Primary human coronary artery smooth muscle cells in osteogenic versus normal medium

Primary human coronary artery smooth muscle cells from male donors were grown for 14 days either in normal medium (DMEM with fetal bovine serum) or in osteogenic medium, which adds dexamethasone, beta-glycerophosphate and ascorbate-2-phosphate. Osteogenic medium drives vascular smooth muscle cells toward a calcifying, bone-like state that deposits calcium mineral, modelling vascular calcification. Each donor's cells were grown under both conditions.

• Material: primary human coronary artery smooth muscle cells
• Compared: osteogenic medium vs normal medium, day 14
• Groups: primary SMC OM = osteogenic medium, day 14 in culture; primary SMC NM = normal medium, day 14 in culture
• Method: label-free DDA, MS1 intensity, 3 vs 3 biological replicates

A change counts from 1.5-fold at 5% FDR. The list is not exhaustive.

Of 3364 proteins compared, 4 were higher and 3 lower in “primary SMC OM” than in “primary SMC NM”.

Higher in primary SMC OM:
• COL4A2 – Collagen, type IV, alpha 2, isoform CRA_a [A0A024RDW8]	6.5x, 3/3 agree
• B2RBL3 – Thymidine phosphorylase	5.4x, 3/3 agree
• MAP2 – Microtubule-associated protein [A0A024R3Z1]	3.3x, 3/3 agree
• METTL7A – Methyltransferase-like protein 7A [H0YI09]	3.1x, 3/3 agree

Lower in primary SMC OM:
• B4DHQ3 – Phosphoserine aminotransferase	6.6x, 3/3 agree
• COL1A2 – Collagen type I alpha 2 isoform 1 [A0A0S2Z3H5]	3.6x, 3/3 agree
• P4HA2 – p4HA2 protein [Q05DA4]	3.4x, 3/3 agree

Few proteins pass the test for change. Type IV collagen alpha-2, thymidine phosphorylase and METTL7A rise, while phosphoserine aminotransferase, collagen type I alpha-2 and prolyl 4-hydroxylase subunit alpha-2 fall. Because osteogenic medium contains the glucocorticoid dexamethasone, some of these shifts may reflect glucocorticoid signalling rather than calcification itself; METTL7A, for example, is a known glucocorticoid-induced gene.